Dazap1 (DAZ-associated protein 1) in Rattus norvegicus [Q4KLZ3]

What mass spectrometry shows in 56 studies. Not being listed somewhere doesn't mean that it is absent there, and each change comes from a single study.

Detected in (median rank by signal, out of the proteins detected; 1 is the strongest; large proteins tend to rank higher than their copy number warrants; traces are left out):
- thymus: rank 300 of 3800 (1 study)
- testis: rank 430 of 4400 (2 studies, 290 to 570)
- PC12 cells: rank 510 of 3700 (2 studies, 450 to 580)
- primitive heart tube: rank 790 of 7100 (1 study)
- cultured neuronal cells: rank 780 of 6300 (1 study)
- ovary: rank 520 of 2400 (1 study)
- heart primordium: rank 890 of 7200 (1 study)
- INS-1E cells: rank 1100 of 6300 (2 studies, 620 to 1500)
- astrocytes: rank 850 of 3700 (1 study)
- submandibular gland: rank 990 of 4700 (1 study)
- bone marrow mesenchymal stromal cells: rank 1300 of 7300 (1 study)
- atrial cardiomyocytes: rank 1000 of 4400 (1 study)
- lung: rank 1100 of 5100 (1 study)
- prostate: rank 1100 of 3900 (1 study)
- INS-1 cells: rank 1200 of 5000 (1 study)
- spinal cord: rank 1600 of 7100 (1 study)
- kidney: rank 1400 of 5100 (3 studies, 1400 to 2200)
- spermatids: rank 1400 of 4200 (1 study)
- colon: rank 920 of 1800 (1 study)
- R28 cells: rank 1500 of 4200 (1 study)
- primary hepatocytes: rank 1100 of 2200 (1 study)
- heart left ventricle: rank 1300 of 3100 (2 studies, 1100 to 1600)
- right atrium: rank 1900 of 5700 (1 study)
- spermatocytes: rank 1700 of 4300 (1 study)
- cortical neurons: rank 1600 of 3300 (2 studies, 1300 to 1900)
- frontal cortex: rank 2100 of 5800 (2 studies, 1400 to 2700)
- left atrium: rank 2000 of 5600 (1 study)
- cardiomyocytes: rank 1700 of 4000 (3 studies, 810 to 1800)
- liver: rank 1700 of 3900 (4 studies, 1500 to 2000)
- heart: rank 1800 of 4300 (4 studies, 940 to 4600)
- right ventricle: rank 2000 of 5300 (1 study)
- left ventricle: rank 2300 of 5400 (1 study)
- hippocampus: rank 2200 of 4600 (6 studies, 1700 to 2900)
- RCS cells: rank 1900 of 3400 (1 study)
- medial amygdala: rank 2200 of 4500 (1 study)
- nucleus accumbens: rank 2700 of 5900 (2 studies, 2600 to 2800)
- skeletal muscle: rank 2100 of 3400 (1 study)
- brain: rank 2300 of 3900 (3 studies, 1600 to 2400)
- Sertoli cells: rank 2500 of 4400 (1 study)
- neocortex: rank 2200 of 3300 (1 study)
- cerebellum molecular layer: rank 3000 of 5100 (1 study)
- neurointermediate lobe of pituitary: rank 4300 of 7400 (2 studies, 3300 to 5400)

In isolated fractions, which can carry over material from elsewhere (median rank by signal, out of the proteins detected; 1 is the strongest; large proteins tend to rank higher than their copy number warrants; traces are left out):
- INS-1E cells, nucleus: rank 290 of 9300 (1 study)
- forebrain, nucleus: rank 130 of 850 (1 study)
- liver, microsomes: rank 500 of 5400 (1 study)
- INS-1E cells, membranes: rank 670 of 9300 (1 study)

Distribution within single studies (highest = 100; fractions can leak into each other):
- testis 100, lung 23, kidney 20, skeletal muscle 8
- fractions of INS-1E cells: nucleus 100, whole 26, membranes 25, cytoplasm 4

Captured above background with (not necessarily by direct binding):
- Cypher-BioID2 pull-down vs BioID2 alone, in streptavidin pull-downs of biotinylated proteins from neonatal rat ventricular cardiomyocytes expressing BioID2: quantified only in Cypher-BioID2 (n=3)

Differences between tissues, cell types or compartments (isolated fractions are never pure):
- cardiac fibroblasts vs cardiomyocytes, in Rattus norvegicus: 1.6× lower (n=3)
- cytoplasm vs total lysate, in Rattus norvegicus INS-1E cells: 7.8× lower (n=3)
- nucleus vs total lysate, in Rattus norvegicus INS-1E cells: 3.6× higher (n=3)
- leg muscle vs kidney, in Rattus norvegicus: 2.2× lower (n=4)
- testis vs kidney, in Rattus norvegicus: 5× higher (n=4)
- testis vs liver, in Rattus norvegicus: 4.1× higher (n=3)